## Card11 Caspase recruitment domain-containing protein 11, Mus musculus

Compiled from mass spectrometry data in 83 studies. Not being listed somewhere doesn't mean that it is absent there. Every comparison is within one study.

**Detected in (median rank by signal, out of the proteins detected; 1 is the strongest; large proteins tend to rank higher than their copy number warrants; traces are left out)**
B cells | rank 870 of 6000 (3 studies, 480 to 1200)
blood progenitor cells | rank 1100 of 8300 (1 study)
alveolar macrophages | rank 790 of 4000 (1 study)
spleen B cells | rank 1100 of 5900 (2 studies)
bone marrow-derived dendritic cells | rank 760 of 2600 (1 study)
MutuDC cells | rank 1300 of 6400 (1 study)
activated B cells | rank 1600 of 7800 (2 studies, 1300 to 1900)
round spermatids | rank 1500 of 7000 (1 study)
immortalized bone marrow-derived macrophages | rank 1400 of 5700 (2 studies, 150 to 2700)
bone marrow-derived dendritic cells (Mus musculus with Murine coronavirus) | rank 950 of 2600 (1 study)
activated CD4+ T cells | rank 1400 of 4600 (2 studies, 1200 to 1600)
spermatocytes | rank 1800 of 7000 (1 study)
cortical GFP-negative cells | rank 1500 of 3900 (2 studies, 800 to 2200)
naive CD4+ T cells | rank 1600 of 4200 (2 studies, 950 to 2200)
spleen | rank 2000 of 6100 (9 studies, middle half 1900 to 2800)
natural killer cells | rank 1900 of 4600 (2 studies, 1800 to 2100)
lymph node T cells | rank 2400 of 7000 (1 study)
CD4+ T cells | rank 2400 of 7100 (6 studies, 340 to 3800)
liver-recruited macrophages | rank 2000 of 4600 (1 study)
naive CD8+ T cells | rank 2000 of 4700 (2 studies, 1800 to 2300)
Th2 cells | rank 2600 of 7200 (2 studies, 1700 to 3400)
marginal zone B cells | rank 2100 of 4900 (1 study)
splenic marginal zone B cells | rank 2100 of 4900 (1 study)
peritoneal mast cells | rank 2100 of 4700 (1 study)
cytotoxic T cells | rank 2500 of 6600 (5 studies, 2200 to 3200)
peritoneal exudate cells | rank 2400 of 4700 (1 study)
spleen T cells | rank 2100 of 3300 (1 study)
γδT17 cells | rank 2900 of 6100 (1 study)
BV-2 cells | rank 3100 of 7100 (2 studies, 2500 to 3800)
activated splenocytes | rank 2700 of 5000 (1 study)
CD8+ T cells | rank 3200 of 6700 (11 studies, middle half 2200 to 3500)
diaphragm | rank 3000 of 6100 (1 study)
bone marrow-derived macrophages | rank 3500 of 8000 (2 studies, 2300 to 4700)
mast cells | rank 3200 of 6600 (1 study)
thymus | rank 3100 of 5800 (2 studies, 2300 to 3900)
Hoxb8-derived macrophages | rank 2800 of 4300 (1 study)
spinal cord macrophages | rank 4000 of 8400 (1 study)
T cells | rank 3600 of 6100 (3 studies, 1800 to 3900)
small intestine | rank 4300 of 6900 (1 study)
spermatogonia | rank 4700 of 7300 (1 study)

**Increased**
Compound 27 Elovl1 inhibitor (5 days) vs vehicle [cytoplasmic fraction of bone marrow cells from INR leukemic mice co-cultured with bone marrow endothelial cells]: 8.9-fold (n=3)
Compound 27 Elovl1 inhibitor (7 days) vs vehicle [membrane fraction of bone marrow cells from INR leukemic mice co-cultured with bone marrow endothelial cells]: 1.7-fold (n=3)
DSS colitis day 10 vs healthy [decellularized extracellular matrix of colon from mice]: 2.3-fold (n=5)
DSS colitis day 80 vs healthy [decellularized extracellular matrix of colon from mice]: 2.3-fold (n=5)
wild-type C. rodentium-attached cells (6 dpi) vs uninfected [EpCAM+ colonic epithelial cells sorted from distal colon of C57BL/6 mice]: 1.3-fold (n=3)
CRM12 C. rodentium-attached cells (6 dpi) vs uninfected [EpCAM+ colonic epithelial cells sorted from distal colon of C57BL/6 mice]: 1.4-fold (n=3)
Kdm5b knockout pool vs wild type [immortalized adult-derived mouse microglial (IMG) cells]: 7.9-fold (n=3)
Kdm5b knockout pool vs wild type, both untreated [immortalized adult-derived mouse microglial (IMG) cells]: 6.4-fold (n=3)
Kdm5b knockout pool vs wild type, both with 50 mM ethanol for 24 h [immortalized adult-derived mouse microglial (IMG) cells]: 8.3-fold (n=3)
Kdm5b knockout pool vs wild type, both with LPS for 24 h [immortalized adult-derived mouse microglial (IMG) cells]: 6.3-fold (n=3)
wild-type Citrobacter rodentium infection vs uninfected [intestinal epithelial cells isolated from the colon of mice]: 2.2-fold (n=2)
Psmb7 knockout vs ROSA control knockout, both stimulated with LPS [RAW264.7-Dox-Cas9 mouse macrophage cells with Cas9 induced by doxycycline]: 1.8-fold (n=3)
4 weeks vs 1 week of age [spleen of C57BL/6J mice]: 2.7-fold (n=10)

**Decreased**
activated vs naive [primary B cells from mouse lymph nodes]: 2.6-fold (n=3)
TLR9 ligand added vs none, in wild-type B cells stimulated with anti-IgM and anti-CD40 [splenic CD23+ B cells from mice, purified and stimulated in vitro]: 1.9-fold (n=4)
TLR9 ligand added vs none, in Rock1 knockout B cells stimulated with anti-IgM and anti-CD40 [splenic CD23+ B cells from mice, purified and stimulated in vitro]: 1.9-fold (n=4)
anti-CD40 (40 h) vs naive [B cells purified from lymph nodes of adult C57BL/6 mice]: 1.7-fold (n=3)
anti-CD40 + IL-4 (40 h) vs naive [B cells purified from lymph nodes of adult C57BL/6 mice]: 2.5-fold (n=3)
anti-IgM (40 h) vs naive [B cells purified from lymph nodes of adult C57BL/6 mice]: 2.2-fold (n=3)
anti-IgM + anti-CD40 (40 h) vs naive [B cells purified from lymph nodes of adult C57BL/6 mice]: 2.8-fold (n=3); this study has 2 more such comparisons
CD3/CD28 activation for 24 h vs non-stimulated, empty vector [primary CD4+ T cells from mice transduced with an empty vector]: 2.5-fold (n=4)
CD3/CD28 activation for 48 h vs non-stimulated, empty vector [primary CD4+ T cells from mice transduced with an empty vector]: 2.9-fold (n=4)
CD3/CD28 stimulation for 48 h vs not stimulated, Foxk1 knockout [CD8+ T cells from wild-type mice]: 1.8-fold (n=4)
C. rodentium-attached vs non-attached cells, wild-type infection at 6 dpi [EpCAM+ colonic epithelial cells sorted from distal colon of C57BL/6 mice]: 2.3-fold (n=3)
C. rodentium-attached vs non-attached cells, CRM12 infection at 6 dpi [EpCAM+ colonic epithelial cells sorted from distal colon of C57BL/6 mice]: 1.6-fold (n=3)
LPS (24 h) vs untreated, in Kdm5b knockout cells [immortalized adult-derived mouse microglial (IMG) cells]: 1.6-fold (n=3)
IgE and IL-4 vs untreated [cultured primary mouse mast cells]: 1.6-fold (n=4)
IgE, IL-4 and IL-33 vs untreated [cultured primary mouse mast cells]: 1.5-fold (n=4)
LPS vs untreated, in ROSA control knockout cells [RAW264.7-Dox-Cas9 mouse macrophage cells with Cas9 induced by doxycycline]: 2.5-fold (n=3)
cold (5 °C) vs thermoneutral (30 °C), 3 weeks [subcutaneous white adipose tissue of male C57BL/6J mice]: 1.9-fold (n=5)

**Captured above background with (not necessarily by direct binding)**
RLTPR-OST pull-down vs untagged wild-type control, non-stimulated [Strep-Tactin pull-downs from expanded primary mouse CD4+ T cells]: 52-fold (n=3)
RLTPR Q575E-OST pull-down vs untagged wild-type control, non-stimulated [Strep-Tactin pull-downs from expanded primary mouse CD4+ T cells]: 950-fold (n=3)
RLTPR-OST pull-down vs untagged wild-type control, pervanadate for 2 min [Strep-Tactin pull-downs from expanded primary mouse CD4+ T cells]: 340-fold (n=3)
RLTPR Q575E-OST pull-down vs untagged wild-type control, pervanadate for 2 min [Strep-Tactin pull-downs from expanded primary mouse CD4+ T cells]: 1800-fold (n=3); this study has 3 more such comparisons
Nb381-DBF (GRID2-targeted) vs MBF-COOH photosensitizer [biotin-labeled proteins enriched from mouse cerebellum after in vivo photo-proximity labeling with labeling reagent 2]: quantified only in Nb381-DBF (n=2)

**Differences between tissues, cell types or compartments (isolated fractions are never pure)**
GFP-positive interneurons vs GFP-negative cells, both from sham mice [Mus musculus]: 5.4-fold higher (n=6)
GFP-positive interneurons vs GFP-negative cells, both sham [Mus musculus]: 1.9-fold higher (n=6)
pDC vs cDC1 [Mus musculus]: 4.7-fold higher (n=4)
pDC vs cDC2 [Mus musculus]: 1.6-fold higher (n=4)
TIS vs parental cell lysate [Mus musculus T-cell blasts]: 8.7-fold higher (n=3)
exosomes vs parental cell lysate [Mus musculus T-cell blasts]: 17-fold higher (n=3)
TIS vs parental cell lysate [Mus musculus T-cell blasts]: 6.1-fold higher (n=3)
exosomes vs parental cell lysate [Mus musculus T-cell blasts]: 7.2-fold higher (n=3)
thymus vs spleen [Mus musculus]: 1.8-fold lower (n=3)